Drosophila melanogaster mei-P26 Protein meiotic P26 [M9PH32]

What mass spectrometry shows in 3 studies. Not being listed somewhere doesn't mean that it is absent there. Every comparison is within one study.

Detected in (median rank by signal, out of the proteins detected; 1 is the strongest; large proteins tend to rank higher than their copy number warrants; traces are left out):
testis | rank 2900 of 5700 (1 study)
head | rank 3200 of 5300 (1 study)
prepupa | rank 4800 of 6900 (1 study)